**Lipids of mouse liver after ethanol feeding and control adenovirus (negative-ion mode)**

Mice fed a 5% ethanol diet for 10 days received a tail-vein injection of a control adenovirus carrying a short hairpin against bacterial lacZ, which does not target any mouse gene. Equal amounts of liver from the mice in this group were pooled, and lipids were measured by reversed-phase LC-MS in negative-ion mode. The study asks whether loss of the circadian clock regulator Bmal1 makes the liver more vulnerable to ethanol, and this group serves as the control.

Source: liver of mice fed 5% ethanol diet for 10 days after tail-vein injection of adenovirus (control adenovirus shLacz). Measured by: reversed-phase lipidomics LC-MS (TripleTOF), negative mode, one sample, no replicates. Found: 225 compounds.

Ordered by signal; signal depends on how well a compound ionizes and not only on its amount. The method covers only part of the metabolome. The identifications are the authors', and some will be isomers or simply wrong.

| rank | molecule |
| --- | --- |
| 1 | FA 18:1 |
| 2 | FA 16:0 |
| 3 | FA 18:2 |
| 4 | FA 18:0 |
| 5 | PE 38:4 |
| 6 | Arachidonic acid |
| 7 | PE 38:6 |
| 8 | FA 20:1 |
| 9 | PE 38:5 |
| 10 | PE 40:6 |
| 11 | PC 34:1 |
| 12 | FA 20:2 |
| 13 | PE 36:4 |
| 14 | PE 36:3 |
| 15 | PC 34:2 |
| 16 | PE 40:7 |
| 17 | PC 38:6 |
| 18 | LPE 18:0 |
| 19 | PC 38:4 |
| 20 | PC 36:1 |
| 21 | PC 36:2 |
| 22 | PE 38:3 |
| 23 | PE 36:2 |
| 24 | PE 34:2 |
| 25 | LPE 18:1 |
| 26 | PE P-36:2 |
| 27 | FA 20:0 |
| 28 | LPE 20:4 |
| 29 | PE 36:5 |
| 30 | LPE 16:0 |
| 31 | PC 36:4 |
| 32 | PC 36:3 |
| 33 | PE 40:4 |
| 34 | PS 38:4 |
| 35 | FA 22:1 |
| 36 | PE P-34:1 |
| 37 | PE P-34:0 |
| 38 | PE 36:1 |
| 39 | PE 34:1 |
| 40 | LPE 22:6 |
| 41 | PE P-36:4 |
| 42 | PI 38:4 |
| 43 | PE 40:5 |
| 44 | PE 34:3 |
| 45 | PC 38:3 |
| 46 | PE 38:7 |
| 47 | PC 38:5 |
| 48 | PE P-38:4 |
| 49 | PC 34:0 |
| 50 | PE 40:8 |
| 51 | PG 36:2 |
| 52 | FA 24:1 |
| 53 | PC 34:3 |
| 54 | PE P-38:5 |
| 55 | FA 22:3 |
| 56 | FA 22:0 |
| 57 | PE P-36:1 |
| 58 | PE 38:2 |
| 59 | PC 40:6 |
| 60 | PE P-40:5 |
| 61 | PE P-40:4 |
| 62 | PC 32:1 |
| 63 | PS 40:6 |
| 64 | PG 34:1 |
| 65 | PC 36:5 |
| 66 | PC 32:0 |
| 67 | PE P-38:6 |
| 68 | PE 37:4 |
| 69 | PG 40:7 |
| 70 | FA 24:0 |
| 71 | PI 38:3 |
| 72 | LPE 18:2 |
| 73 | PE P-40:6 |
| 74 | PC 38:2 |
| 75 | PE 39:4 |
| 76 | PE P-38:3 |
| 77 | PC 38:7 |
| 78 | PA 38:4 |
| 79 | FA 22:2 |
| 80 | PE P-42:6 |
| 81 | PA 40:6 |
| 82 | PE P-36:3 |
| 83 | PC 32:2 |
| 84 | PE 38:1 |
| 85 | PG 36:3 |
| 86 | CL 72:7 |
| 87 | PE 40:3 |
| 88 | PG 34:2 |
| 89 | PS 36:2 |
| 90 | PE P-38:2 |
| 91 | PG 38:5 |
| 92 | PG 38:4 |
| 93 | PC 40:7 |
| 94 | PC 40:8 |
| 95 | PE 37:6 |
| 96 | PC 34:4 |
| 97 | PE P-40:3 |
| 98 | PE P-34:2 |
| 99 | PA 40:5 |
| 100 | PE 39:6 |
| 101 | PE 35:2 |
| 102 | PI 38:5 |
| 103 | LPE 20:3 |
| 104 | PC 38:1 |
| 105 | PG 44:12 |
| 106 | PI 36:4 |
| 107 | PE P-38:1 |
| 108 | PE 39:7 |
| 109 | PG 40:6 |
| 110 | PE P-42:5 |
| 111 | PE 37:5 |
| 112 | PG 40:8 |
| 113 | PS 38:6 |
| 114 | CL 72:6 |
| 115 | PE 32:1 |
| 116 | PS 36:4 |
| 117 | PC 33:1 |
| 118 | PC 40:4 |
| 119 | PG 36:4 |
| 120 | PE 42:7 |
| 121 | LPE 16:1 |
| 122 | PA 40:4 |
| 123 | CL 80:10 |
| 124 | LPE 22:5 |
| 125 | FA 24:2 |
| 126 | PE 36:6 |
| 127 | PA 42:7 |
| 128 | PE 35:3 |
| 129 | PC 36:6 |
| 130 | PC 35:1 |
| 131 | PA 38:2 |
| 132 | LPE 20:1 |
| 133 | PG 42:10 |
| 134 | PG 38:6 |
| 135 | PC 35:2 |
| 136 | CL 72:8 |
| 137 | PI 36:3 |
| 138 | PE 42:4 |
| 139 | PC 37:4 |
| 140 | PC 37:6 |
| 141 | PE 41:6 |
| 142 | PE 40:2 |
| 143 | PE 32:0 |
| 144 | CL 74:8 |
| 145 | PC 35:4 |
| 146 | PE 33:2 |
| 147 | PE 34:4 |
| 148 | PE 37:2 |
| 149 | CL 74:9 |
| 150 | PE P-42:4 |
| 151 | PI 36:2 |
| 152 | PE 32:2 |
| 153 | PE 42:8 |
| 154 | PC 40:3 |
| 155 | LPE 17:0 |
| 156 | PE 39:3 |
| 157 | PC 37:2 |
| 158 | PG 42:9 |
| 159 | PC 33:2 |
| 160 | PA 36:3 |
| 161 | PG 40:5 |
| 162 | FA 24:3 |
| 163 | PC 39:6 |
| 164 | PE 35:1 |
| 165 | LPE 20:0 |
| 166 | PG 44:11 |
| 167 | PE 35:4 |
| 168 | PE 40:9 |
| 169 | PE 37:1 |
| 170 | CL 68:1 |
| 171 | CL 72:5 |
| 172 | PG 32:1 |
| 173 | CL 66:3 |
| 174 | PI 34:2 |
| 175 | PG 38:7 |
| 176 | LPE 20:2 |
| 177 | PC 42:10 |
| 178 | PS 40:7 |
| 179 | PC 40:2 |
| 180 | PG 44:10 |
| 181 | PG 38:3 |
| 182 | PC 30:1 |
| 183 | LPE 19:0 |
| 184 | LPE 22:4 |
| 185 | PA 40:7 |
| 186 | PE 36:0 |
| 187 | PC 37:1 |
| 188 | PG 42:8 |
| 189 | PC 35:3 |
| 190 | PC 39:4 |
| 191 | LPE 20:5 |
| 192 | PA 38:5 |
| 193 | PC 42:6 |
| 194 | PC 42:4 |
| 195 | PA 34:1 |
| 196 | PE 33:1 |
| 197 | PG 38:2 |
| 198 | PC 44:4 |
| 199 | PG 42:7 |
| 200 | PC 37:3 |
| 201 | PG 34:3 |
| 202 | PC 42:2 |
| 203 | PG 36:1 |
| 204 | PC 42:5 |
| 205 | PC 39:7 |
| 206 | LPE 17:1 |
| 207 | PE 40:1 |
| 208 | CL 76:10 |
| 209 | PC 42:7 |
| 210 | PG 36:5 |
| 211 | PG 40:9 |
| 212 | CL 82:1 |
| 213 | PE 35:0 |
| 214 | CL 70:4 |
| 215 | PC 41:6 |
| 216 | PE 42:1 |
| 217 | PG 32:0 |
| 218 | CL 76:11 |
| 219 | PC 42:9 |
| 220 | PG 42:11 |
| 221 | PC 44:12 |
| 222 | PE P-34:3 |
| 223 | PE 30:0 |
| 224 | PS 42:10 |
| 225 | CerP 34:1 |

Free fatty acids such as oleate, palmitate, linoleate and stearate lead the list, followed by polyunsaturated phosphatidylethanolamines such as PE 38:4 and PE 38:6, with arachidonate close behind. Some of the free fatty acid signal may come from phospholipids breaking apart in the ion source rather than from free acids in the tissue. Because the liver came from several mice pooled together, differences between individual animals cannot be seen.